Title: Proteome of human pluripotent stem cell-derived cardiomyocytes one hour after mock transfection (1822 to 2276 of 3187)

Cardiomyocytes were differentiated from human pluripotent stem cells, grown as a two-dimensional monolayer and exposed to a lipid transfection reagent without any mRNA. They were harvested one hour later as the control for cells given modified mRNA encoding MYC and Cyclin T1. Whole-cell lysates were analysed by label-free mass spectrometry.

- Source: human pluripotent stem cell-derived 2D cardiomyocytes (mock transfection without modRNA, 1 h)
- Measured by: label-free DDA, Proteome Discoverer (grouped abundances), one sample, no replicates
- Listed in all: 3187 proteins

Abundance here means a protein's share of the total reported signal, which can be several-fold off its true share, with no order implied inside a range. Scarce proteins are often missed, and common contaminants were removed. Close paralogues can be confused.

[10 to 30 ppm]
- AAMP (Angio-associated migratory cell protein)
- AARS2 (Alanine--tRNA ligase, mitochondrial)
- AASDHPPT (L-aminoadipate-semialdehyde dehydrogenase-phosphopantetheinyl transferase)
- ABCB7 (Iron-sulfur clusters transporter ABCB7, mitochondrial)
- ABHD11 (sn-1-specific diacylglycerol lipase ABHD11)
- ABI1 (Abl interactor 1)
- ACE2 (Angiotensin-converting enzyme 2)
- ACOX3 (Peroxisomal acyl-coenzyme A oxidase 3)
- ACSL3 (Fatty acid CoA ligase Acsl3)
- ACTL6A (Actin-like protein 6A)
- ACTR1B (Beta-centractin)
- ADAR (Double-stranded RNA-specific adenosine deaminase)
- ADPRS (ADP-ribosylhydrolase ARH3)
- ADRM1 (Proteasomal ubiquitin receptor ADRM1)
- AGPAT1 (1-acyl-sn-glycerol-3-phosphate acyltransferase alpha)
- AGRN (Agrin)
- AIF1L (Allograft inflammatory factor 1-like)
- AKR1C1 (Aldo-keto reductase family 1 member C1)
- ALAD (Delta-aminolevulinic acid dehydratase)
- ALDH5A1 (Succinate-semialdehyde dehydrogenase, mitochondrial)
- AMT (Aminomethyltransferase, mitochondrial)
- ANLN (Anillin)
- AP1G1 (AP-1 complex subunit gamma-1)
- AP3D1 (AP-3 complex subunit delta-1)
- AP3M1 (AP-3 complex subunit mu-1)
- APOL2 (Apolipoprotein L2)
- APP (Amyloid-beta precursor protein)
- ARF6 (ADP-ribosylation factor 6)
- ARFGAP1 (ADP-ribosylation factor GTPase-activating protein 1)
- ARID1A (AT-rich interactive domain-containing protein 1A)
- ARIH1 (E3 ubiquitin-protein ligase ARIH1)
- ARL1 (ADP-ribosylation factor-like protein 1)
- ARMCX2 (Armadillo repeat-containing X-linked protein 2)
- ARMCX3 (Armadillo repeat-containing X-linked protein 3)
- ARMT1 (Damage-control phosphatase ARMT1)
- ARPC5L (Actin-related protein 2/3 complex subunit 5-like protein)
- ARRB1 (Beta-arrestin-1)
- ASF1A (Histone chaperone ASF1A)
- ASPH (Aspartyl/asparaginyl beta-hydroxylase)
- ATAD3B (ATPase family AAA domain-containing protein 3B)
- ATL2 (Atlastin-2)
- ATP1A2 (Sodium/potassium-transporting ATPase subunit alpha-2)
- ATP6V1C1 (V-type proton ATPase subunit C 1)
- ATPAF2 (ATP synthase mitochondrial F1 complex assembly factor 2)
- BAG2 (BAG family molecular chaperone regulator 2)
- BCKDHB (2-oxoisovalerate dehydrogenase subunit beta, mitochondrial)
- BCL2L13 (Bcl-2-like protein 13)
- BDH1 (D-beta-hydroxybutyrate dehydrogenase, mitochondrial)
- BID (BH3-interacting domain death agonist)
- BIN1 (Myc box-dependent-interacting protein 1)
- BRK1 (Protein BRICK1)
- BROX (BRO1 domain-containing protein BROX)
- BTF3L4 (Transcription factor BTF3 homolog 4)
- CAB39 (Calcium-binding protein 39)
- CACNA2D1 (Voltage-dependent calcium channel subunit alpha-2/delta-1)
- CADM1 (Cell adhesion molecule 1)
- CASK (Peripheral plasma membrane protein CASK)
- CCAR1 (Cell division cycle and apoptosis regulator protein 1)
- CCDC50 (Coiled-coil domain-containing protein 50)
- CCDC51 (Mitochondrial potassium channel)
- CCDC90B (Coiled-coil domain-containing protein 90B, mitochondrial)
- CCS (Copper chaperone for superoxide dismutase)
- CD47 (Leukocyte surface antigen CD47)
- CDH4 (Cadherin-4)
- CELF1 (CUGBP Elav-like family member 1)
- CHCHD4 (Mitochondrial intermembrane space import and assembly protein 40)
- CHMP1A (Charged multivesicular body protein 1a)
- CISD3 (CDGSH iron-sulfur domain-containing protein 3, mitochondrial)
- CLGN (Calmegin)
- CLPP (ATP-dependent Clp protease proteolytic subunit, mitochondrial)
- CLPTM1 (Putative lipid scramblase CLPTM1)
- CMAS (N-acylneuraminate cytidylyltransferase)
- COA6 (Cytochrome c oxidase assembly factor 6 homolog)
- COL1A1 (Collagen alpha-1(I) chain)
- COL4A1 (Collagen alpha-1(IV) chain)
- COLGALT1 (Procollagen galactosyltransferase 1)
- COPE (Coatomer subunit epsilon)
- COPZ1 (Coatomer subunit zeta-1)
- COQ6 (Ubiquinone biosynthesis monooxygenase COQ6, mitochondrial)
- COQ8B (Atypical kinase COQ8B, mitochondrial)
- COX20 (Cytochrome c oxidase assembly protein COX20, mitochondrial)
- CPPED1 (Serine/threonine-protein phosphatase CPPED1)
- CPSF7 (Cleavage and polyadenylation specificity factor subunit 7)
- CRMP1 (Dihydropyrimidinase-related protein 1)
- CSNK1D (Casein kinase I isoform delta)
- CTNNBL1 (Beta-catenin-like protein 1)
- CUL4B (Cullin-4B)
- CWC15 (Spliceosome-associated protein CWC15 homolog)
- CXADR (Coxsackievirus and adenovirus receptor)
- CYP2J2 (Cytochrome P450 2J2)
- CYRIB (CYFIP-related Rac1 interactor B)
- DAPK3 (Death-associated protein kinase 3)
- DDRGK1 (DDRGK domain-containing protein 1)
- DDT (D-dopachrome decarboxylase)
- DDX23 (Probable ATP-dependent RNA helicase DDX23)
- DDX42 (ATP-dependent RNA helicase DDX42)
- DFFA (DNA fragmentation factor subunit alpha)
- DHTKD1 (2-oxoadipate dehydrogenase complex component E1)
- DIS3L2 (DIS3-like exonuclease 2)
- DNAJC11 (DnaJ homolog subfamily C member 11)
- DNAJC13 (DnaJ homolog subfamily C member 13)
- DNAJC19 (Mitochondrial import inner membrane translocase subunit TIM14)
- DNAJC3 (DnaJ homolog subfamily C member 3)
- DNPEP (Aspartyl aminopeptidase)
- DPY30 (Protein dpy-30 homolog)
- DRG1 (Developmentally-regulated GTP-binding protein 1)
- DYNC1LI2 (Cytoplasmic dynein 1 light intermediate chain 2)
- DYNLRB1 (Dynein light chain roadblock-type 1)
- EBP (3-beta-hydroxysteroid-Delta(8),Delta(7)-isomerase)
- EDF1 (Endothelial differentiation-related factor 1)
- EFL1 (Elongation factor-like GTPase 1)
- EIF2B2 (Translation initiation factor eIF2B subunit beta)
- EIF2B3 (Translation initiation factor eIF2B subunit gamma)
- EIF2B4 (Translation initiation factor eIF2B subunit delta)
- ELMOD2 (ELMO domain-containing protein 2)
- EMC2 (ER membrane protein complex subunit 2)
- EML2 (Echinoderm microtubule-associated protein-like 2)
- ERO1A (ERO1-like protein alpha)
- EXOC7 (Exocyst complex component 7)
- EXOG (Nuclease EXOG, mitochondrial)
- FAM114A1 (Protein NOXP20)
- FAM120A (Constitutive coactivator of PPAR-gamma-like protein 1)
- FAM98A (Protein FAM98A)
- FBLN1 (Fibulin-1)
- FKBP5 (Peptidyl-prolyl cis-trans isomerase FKBP5)
- FKBP8 (Peptidyl-prolyl cis-trans isomerase FKBP8)
- FLAD1 (FAD synthase)
- FN3K (Fructosamine-3-kinase)
- FNTA (Protein farnesyltransferase/geranylgeranyltransferase type-1 subunit alpha)
- FOXRED1 (FAD-dependent oxidoreductase domain-containing protein 1)
- FSTL1 (Follistatin-related protein 1)
- GABARAP (Gamma-aminobutyric acid receptor-associated protein)
- GADD45GIP1 (Large ribosomal subunit protein mL64)
- GALK1 (Galactokinase)
- GFUS (GDP-L-fucose synthase)
- GMPPB (Mannose-1-phosphate guanylyltransferase catalytic subunit beta)
- GMPR2 (GMP reductase 2)
- GNA11 (Guanine nucleotide-binding protein subunit alpha-11)
- GNAI3 (Guanine nucleotide-binding protein G(i) subunit alpha-3)
- GOLIM4 (Golgi integral membrane protein 4)
- GORASP2 (Golgi reassembly-stacking protein 2)
- GOSR2 (Golgi SNAP receptor complex member 2)
- GPAT3 (Glycerol-3-phosphate acyltransferase 3)
- GSTZ1 (Maleylacetoacetate isomerase)
- GTF2F2 (General transcription factor IIF subunit 2)
- H3-3A (Histone H3.3)
- HEXB (Beta-hexosaminidase subunit beta)
- HIP1 (Huntingtin-interacting protein 1)
- HMGCL (Hydroxymethylglutaryl-CoA lyase, mitochondrial)
- HSD17B8 ((3R)-3-hydroxyacyl-CoA dehydrogenase)
- HSPA2 (Heat shock-related 70 kDa protein 2)
- HSPB6 (Heat shock protein beta-6)
- IBA57 (Iron-sulfur cluster assembly factor IBA57, mitochondrial)
- IDI1 (Isopentenyl-diphosphate Delta-isomerase 1)
- ILVBL (2-hydroxyacyl-CoA lyase 2)
- IQGAP1 (Ras GTPase-activating-like protein IQGAP1)
- IRF2BP2 (Interferon regulatory factor 2-binding protein 2)
- ITGA3 (Integrin alpha-3)
- IVNS1ABP (Influenza virus NS1A-binding protein)
- KIDINS220 (Kinase D-interacting substrate of 220 kDa)
- KLHL41 (Kelch-like protein 41)
- LACTB (Serine beta-lactamase-like protein LACTB, mitochondrial)
- LAMA2 (Laminin subunit alpha-2)
- LAMA5 (Laminin subunit alpha-5)
- LAMTOR1 (Ragulator complex protein LAMTOR1)
- LARP1 (La-related protein 1)
- LCMT1 (Leucine carboxyl methyltransferase 1)
- LGMN (Legumain)
- LIMS1 (LIM and senescent cell antigen-like-containing domain protein 1)
- LLGL1 (Lethal(2) giant larvae protein homolog 1)
- LMAN2L (VIP36-like protein)
- LRRC57 (Leucine-rich repeat-containing protein 57)
- LRRFIP2 (Leucine-rich repeat flightless-interacting protein 2)
- LSM6 (U6 snRNA-associated Sm-like protein LSm6)
- LSM8 (U6 snRNA-associated Sm-like protein LSm8)
- LUC7L3 (Luc7-like protein 3)
- LYRM7 (Complex III assembly factor LYRM7)
- M6PR (Cation-dependent mannose-6-phosphate receptor)
- MACROD1 (ADP-ribose glycohydrolase MACROD1)
- MAGOH (Protein mago nashi homolog)
- MAGT1 (Dolichyl-diphosphooligosaccharide--protein glycosyltransferase subunit MAGT1)
- MAP2K4 (Dual specificity mitogen-activated protein kinase kinase 4)
- MAP7D1 (MAP7 domain-containing protein 1)
- MAPK3 (Mitogen-activated protein kinase 3)
- MAPKAPK2 (MAP kinase-activated protein kinase 2)
- MAPRE2 (Microtubule-associated protein RP/EB family member 2)
- ME1 (NADP-dependent malic enzyme)
- MECR (Enoyl-[acyl-carrier-protein] reductase, mitochondrial)
- MID1 (E3 ubiquitin-protein ligase Midline-1)
- MPC2 (Mitochondrial pyruvate carrier 2)
- MPI (Mannose-6-phosphate isomerase)
- MRPL21 (Large ribosomal subunit protein bL21m)
- MRPL22 (Large ribosomal subunit protein uL22m)
- MRPL27 (Large ribosomal subunit protein bL27m)
- MRPL28 (Large ribosomal subunit protein bL28m)
- MRPL32 (Large ribosomal subunit protein bL32m)
- MRPL43 (Large ribosomal subunit protein mL43)
- MRPL48 (Large ribosomal subunit protein mL48)
- MRPL55 (Large ribosomal subunit protein mL55)
- MRPS11 (Small ribosomal subunit protein uS11m)
- MRPS14 (Small ribosomal subunit protein uS14m)
- MRPS16 (Small ribosomal subunit protein bS16m)
- MRPS17 (Small ribosomal subunit protein uS17m)
- MRPS18A (Large ribosomal subunit protein mL66)
- MRTO4 (mRNA turnover protein 4 homolog)
- MSH6 (DNA mismatch repair protein Msh6)
- MSRB3 (Methionine-R-sulfoxide reductase B3)
- MTAP (S-methyl-5'-thioadenosine phosphorylase)
- MTCH1 (Mitochondrial carrier homolog 1)
- MTFR1L (Mitochondrial fission regulator 1-like)
- MTHFD1L (Monofunctional C1-tetrahydrofolate synthase, mitochondrial)
- MTIF2 (Translation initiation factor IF-2, mitochondrial)
- MTREX (Exosome RNA helicase MTR4)
- MTUS2 (Microtubule-associated tumor suppressor candidate 2)
- MVD (Diphosphomevalonate decarboxylase)
- MVK (Mevalonate kinase)
- MVP (Major vault protein)
- MYADM (Myeloid-associated differentiation marker)
- MYCBP (c-Myc-binding protein)
- MYDGF (Myeloid-derived growth factor)
- MYEF2 (Myelin expression factor 2)
- MYH13 (Myosin-13)
- MYH14 (Myosin-14)
- MYOF (Myoferlin)
- MYPN (Myopalladin)
- NAA10 (N-alpha-acetyltransferase 10)
- NAA50 (N-alpha-acetyltransferase 50)
- NAPG (Gamma-soluble NSF attachment protein)
- NCBP1 (Nuclear cap-binding protein subunit 1)
- NDRG4 (Protein NDRG4)
- NDUFAF1 (Complex I intermediate-associated protein 30, mitochondrial)
- NDUFAF3 (NADH dehydrogenase [ubiquinone] 1 alpha subcomplex assembly factor 3)
- NDUFV3 (NADH dehydrogenase [ubiquinone] flavoprotein 3, mitochondrial)
- NECTIN2 (Nectin-2)
- NFS1 (Cysteine desulfurase)
- NFU1 (NFU1 iron-sulfur cluster scaffold homolog, mitochondrial)
- NID1 (Nidogen-1)
- NIT1 (Deaminated glutathione amidase)
- NME3 (Nucleoside diphosphate kinase 3)
- NMNAT1 (Nicotinamide/nicotinic acid mononucleotide adenylyltransferase 1)
- NOMO1 (BOS complex subunit NOMO1)
- NOP2 (28S rRNA (cytosine(4447)-C(5))-methyltransferase)
- NPEPL1 (Probable aminopeptidase NPEPL1)
- NPPB (Natriuretic peptides B)
- NRAS (GTPase NRas)
- NT5C (5'(3')-deoxyribonucleotidase, cytosolic type)
- NUDCD1 (NudC domain-containing protein 1)
- NUDCD2 (NudC domain-containing protein 2)
- NUDT16L1 (Tudor-interacting repair regulator protein)
- NUDT9 (ADP-ribose pyrophosphatase, mitochondrial)
- NUP133 (Nuclear pore complex protein Nup133)
- NUP62 (Nuclear pore glycoprotein p62)
- OCIAD2 (OCIA domain-containing protein 2)
- OGT (UDP-N-acetylglucosamine--peptide N-acetylglucosaminyltransferase 110 kDa subunit)
- OPA3 (Optic atrophy 3 protein)
- OTUD4 (OTU domain-containing protein 4)
- OXSR1 (Serine/threonine-protein kinase OSR1)
- PALM (Paralemmin-1)
- PAM (Peptidyl-glycine alpha-amidating monooxygenase)
- PBDC1 (Protein PBDC1)
- PCK2 (Phosphoenolpyruvate carboxykinase [GTP], mitochondrial)
- PDCD6 (Programmed cell death protein 6)
- PDK2 ([Pyruvate dehydrogenase (acetyl-transferring)] kinase isozyme 2, mitochondrial)
- PDLIM7 (PDZ and LIM domain protein 7)
- PDXP (Chronophin)
- PEPD (Xaa-Pro dipeptidase)
- PHLDB2 (Pleckstrin homology-like domain family B member 2)
- PIGK (GPI-anchor transamidase)
- PIN4 (Peptidyl-prolyl cis-trans isomerase NIMA-interacting 4)
- PLBD2 (Putative phospholipase B-like 2)
- PLGRKT (Plasminogen receptor (KT))
- PLOD1 (Procollagen-lysine,2-oxoglutarate 5-dioxygenase 1)
- PLRG1 (Pleiotropic regulator 1)
- PNN (Pinin)
- POGLUT1 (Protein O-glucosyltransferase 1)
- POLDIP2 (Polymerase delta-interacting protein 2)
- PPAT (Amidophosphoribosyltransferase)
- PPIL3 (Peptidyl-prolyl cis-trans isomerase-like 3)
- PPM1A (Protein phosphatase 1A)
- PPME1 (Protein phosphatase methylesterase 1)
- PPP1R12C (Protein phosphatase 1 regulatory subunit 12C)
- PPP2R5A (Serine/threonine-protein phosphatase 2A 56 kDa regulatory subunit alpha isoform)
- PPP3CA (Protein phosphatase 3 catalytic subunit alpha)
- PPP3R1 (Calcineurin subunit B type 1)
- PPP6C (Serine/threonine-protein phosphatase 6 catalytic subunit)
- PPP6R3 (Serine/threonine-protein phosphatase 6 regulatory subunit 3)
- PRCP (Lysosomal Pro-X carboxypeptidase)
- PRKACB (cAMP-dependent protein kinase catalytic subunit beta)
- PRKAG2 (5'-AMP-activated protein kinase subunit gamma-2)
- PROB1 (Proline-rich basic protein 1)
- PRPF31 (U4/U6 small nuclear ribonucleoprotein Prp31)
- PRPF40A (Pre-mRNA-processing factor 40 homolog A)
- PRPSAP2 (Phosphoribosyl pyrophosphate synthase-associated protein 2)
- PRRC1 (Protein PRRC1)
- PRSS1 (Serine protease 1)
- PRUNE1 (Exopolyphosphatase PRUNE1)
- PSMB3 (Proteasome subunit beta type-3)
- PSMB7 (Proteasome subunit beta type-7)
- PSMD5 (26S proteasome non-ATPase regulatory subunit 5)
- PSPH (Phosphoserine phosphatase)
- PTDSS2 (Phosphatidylserine synthase 2)
- PTK7 (Inactive tyrosine-protein kinase 7)
- PTPN1 (Tyrosine-protein phosphatase non-receptor type 1)
- PTPN23 (Tyrosine-protein phosphatase non-receptor type 23)
- PTRHD1 (Putative peptidyl-tRNA hydrolase PTRHD1)
- PUDP (Pseudouridine-5'-phosphatase)
- PYCR2 (Pyrroline-5-carboxylate reductase 2)
- PYM1 (Partner of Y14 and mago)
- PYROXD2 (Pyridine nucleotide-disulfide oxidoreductase domain-containing protein 2)
- RAB12 (Ras-related protein Rab-12)
- RAB18 (Ras-related protein Rab-18)
- RAB1A (Ras-related protein Rab-1A)
- RAB5C (Ras-related protein Rab-5C)
- RAB8A (Ras-related protein Rab-8A)
- RAD50 (DNA repair protein RAD50)
- RAP1A (Ras-related protein Rap-1A)
- RBBP9 (Serine hydrolase RBBP9)
- RBM39 (RNA-binding protein 39)
- RCC1 (Regulator of chromosome condensation)
- RCC2 (Protein RCC2)
- RCN2 (Reticulocalbin-2)
- RHOC (Rho-related GTP-binding protein RhoC)
- RHOT1 (Mitochondrial Rho GTPase 1)
- RIDA (2-iminobutanoate/2-iminopropanoate deaminase)
- RILPL1 (RILP-like protein 1)
- RNPEP (Aminopeptidase B)
- ROCK1 (Rho-associated protein kinase 1)
- ROCK2 (Rho-associated protein kinase 2)
- RPA3 (Replication protein A 14 kDa subunit)
- RRAGC (Ras-related GTP-binding protein C)
- RRAS (Ras-related protein R-Ras)
- RTN2 (Reticulon-2)
- SAE1 (SUMO-activating enzyme subunit 1)
- SCAMP3 (Secretory carrier-associated membrane protein 3)
- SCARB2 (Lysosome membrane protein 2)
- SCO1 (Protein SCO1 homolog, mitochondrial)
- SCO2 (Protein SCO2 homolog, mitochondrial)
- SCRIB (Protein scribble homolog)
- SCYL2 (SCY1-like protein 2)
- SDF4 (45 kDa calcium-binding protein)
- SDHC (Succinate dehydrogenase cytochrome b560 subunit, mitochondrial)
- SDR39U1 (Epimerase family protein SDR39U1)
- SEC11A (Signal peptidase complex catalytic subunit SEC11A)
- SEC16A (Protein transport protein Sec16A)
- SEC62 (Translocation protein SEC62)
- SELENOH (Selenoprotein H)
- SELENOT (Thioredoxin reductase-like selenoprotein T)
- SEPHS1 (Selenide, water dikinase 1)
- SEPTIN6 (Septin-6)
- SERPINB1 (Leukocyte elastase inhibitor)
- SF3A2 (Splicing factor 3A subunit 2)
- SF3B6 (Splicing factor 3B subunit 6)
- SFXN3 (Sideroflexin-3)
- SGPL1 (Sphingosine-1-phosphate lyase 1)
- SH3GLB2 (Endophilin-B2)
- SIPA1L2 (Signal-induced proliferation-associated 1-like protein 2)
- SKIC2 (Superkiller complex protein 2)
- SKIC3 (Superkiller complex protein 3)
- SKIC8 (Superkiller complex protein 8)
- SLC16A3 (Monocarboxylate transporter 4)
- SMARCD3 (SWI/SNF-related matrix-associated actin-dependent regulator of chromatin subfamily D member 3)
- SMYD2 (N-lysine methyltransferase SMYD2)
- SNRPB2 (U2 small nuclear ribonucleoprotein B'')
- SNRPE (Small nuclear ribonucleoprotein E)
- SNW1 (SNW domain-containing protein 1)
- SNX1 (Sorting nexin-1)
- SPG7 (Mitochondrial inner membrane m-AAA protease component paraplegin)
- SRC (Proto-oncogene tyrosine-protein kinase Src)
- SRM (Spermidine synthase)
- SRP54 (Signal recognition particle subunit SRP54)
- SRPRB (Signal recognition particle receptor subunit beta)
- SRRM1 (Serine/arginine repetitive matrix protein 1)
- SRSF10 (Serine/arginine-rich splicing factor 10)
- SSRP1 (FACT complex subunit SSRP1)
- STAU1 (Double-stranded RNA-binding protein Staufen homolog 1)
- STING1 (Stimulator of interferon genes protein)
- STK24 (Serine/threonine-protein kinase 24)
- STK38 (Serine/threonine-protein kinase 38)
- STRIP1 (Striatin-interacting protein 1)
- STRN4 (Striatin-4)
- STX4 (Syntaxin-4)
- STX7 (Syntaxin-7)
- SUMF2 (Inactive C-alpha-formylglycine-generating enzyme 2)
- SUMO1P1 (Small ubiquitin-related modifier 5)
- SUOX (Sulfite oxidase, mitochondrial)
- SUPT5H (Transcription elongation factor SPT5)
- SUPT6H (Transcription elongation factor SPT6)
- SURF4 (Surfeit locus protein 4)
- SYMPK (Symplekin)
- TATDN1 (Deoxyribonuclease TATDN1)
- TAX1BP3 (Tax1-binding protein 3)
- TBCE (Tubulin-specific chaperone E)
- TBL1XR1 (F-box-like/WD repeat-containing protein TBL1XR1)
- TFRC (Transferrin receptor protein 1)
- THAP4 (Peroxynitrite isomerase THAP4)
- THYN1 (Thymocyte nuclear protein 1)
- TIGAR (Fructose-2,6-bisphosphatase TIGAR)
- TIMM10 (Mitochondrial import inner membrane translocase subunit Tim10)
- TIMM21 (Mitochondrial import inner membrane translocase subunit Tim21)
- TIMM23 (Mitochondrial import inner membrane translocase subunit Tim23)
- TIMM29 (Mitochondrial import inner membrane translocase subunit Tim29)
- TIMM8A (Mitochondrial import inner membrane translocase subunit Tim8 A)
- TM9SF2 (Transmembrane 9 superfamily member 2)
- TM9SF3 (Transmembrane 9 superfamily member 3)
- TMED4 (Transmembrane emp24 domain-containing protein 4)
- TMED5 (Transmembrane emp24 domain-containing protein 5)
- TMEM11 (Transmembrane protein 11, mitochondrial)
- TMX1 (Thioredoxin-related transmembrane protein 1)
- TMX2 (Thioredoxin-related transmembrane protein 2)
- TNPO3 (Transportin-3)
- TOMM5 (Mitochondrial import receptor subunit TOM5 homolog)
- TOR1AIP1 (Torsin-1A-interacting protein 1)
- TP53I11 (Tumor protein p53-inducible protein 11)
- TRIP10 (Cdc42-interacting protein 4)
- TRIP6 (Thyroid receptor-interacting protein 6)
- TSNAX (Translin-associated protein X)
- TSTD1 (Thiosulfate:glutathione sulfurtransferase)
- TTC1 (Tetratricopeptide repeat protein 1)
- TTLL12 (Tubulin--tyrosine ligase-like protein 12)
- TWF2 (Twinfilin-2)
- TXN2 (Thioredoxin, mitochondrial)
- TXNDC12 (Thioredoxin domain-containing protein 12)
- U2SURP (U2 snRNP-associated SURP motif-containing protein)
- UBA5 (Ubiquitin-like modifier-activating enzyme 5)
- UBE2O ((E3-independent) E2 ubiquitin-conjugating enzyme)
- UBE2R2 (Ubiquitin-conjugating enzyme E2 R2)
- UBE2Z (Ubiquitin-conjugating enzyme E2 Z)
- UBE3A (Ubiquitin-protein ligase E3A)
- UBFD1 (Ubiquitin domain-containing protein UBFD1)
- UBL4A (Ubiquitin-like protein 4A)
- UBL5 (Ubiquitin-like protein 5)
- UBTF (Nucleolar transcription factor 1)
- UFL1 (E3 UFM1-protein ligase 1)
- UGDH (UDP-glucose 6-dehydrogenase)
- UQCC2 (Ubiquinol-cytochrome c reductase complex assembly factor 2)
- USP13 (Ubiquitin carboxyl-terminal hydrolase 13)
- VAMP3 (Vesicle-associated membrane protein 3)
- VPS25 (Vacuolar protein-sorting-associated protein 25)
- VPS26B (Vacuolar protein sorting-associated protein 26B)
- VPS36 (Vacuolar protein-sorting-associated protein 36)
- VPS37A (Vacuolar protein sorting-associated protein 37A)
- VPS4A (Vacuolar protein sorting-associated protein 4A)
- WBP11 (WW domain-binding protein 11)
- WDR18 (WD repeat-containing protein 18)
- WDR37 (WD repeat-containing protein 37)
- WDR44 (WD repeat-containing protein 44)
- WDR82 (WD repeat-containing protein 82)
- XPO5 (Exportin-5)
- XRCC4 (DNA repair protein XRCC4)
- XRN2 (5'-3' exoribonuclease 2)
- YARS2 (Tyrosine--tRNA ligase, mitochondrial)
- YTHDF2 (YTH domain-containing family protein 2)
- ZC2HC1A (Zinc finger C2HC domain-containing protein 1A)
- ZNF428 (Zinc finger protein 428)
- ZNF512 (Zinc finger protein 512)